Plakophilin-3 (pkp3), Xenopus tropicalis

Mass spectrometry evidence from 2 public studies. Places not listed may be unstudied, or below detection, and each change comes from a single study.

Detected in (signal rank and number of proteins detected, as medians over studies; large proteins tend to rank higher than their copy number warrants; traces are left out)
- toe tip with claw — #87 of 2100 (1 study)
- toe tip — #360 of 2300 (1 study)
- back skin — #570 of 2100 (1 study)

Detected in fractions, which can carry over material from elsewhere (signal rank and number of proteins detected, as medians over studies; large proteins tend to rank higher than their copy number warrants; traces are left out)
- skin, stratum corneum — #110 of 1200 (1 study)

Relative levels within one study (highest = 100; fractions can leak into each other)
- toe tip with claw 100, toe tip 20, back skin 8

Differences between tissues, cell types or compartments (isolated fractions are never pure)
- clawed inner toe tips vs back skin, in Xenopus tropicalis: 10× higher (n=3)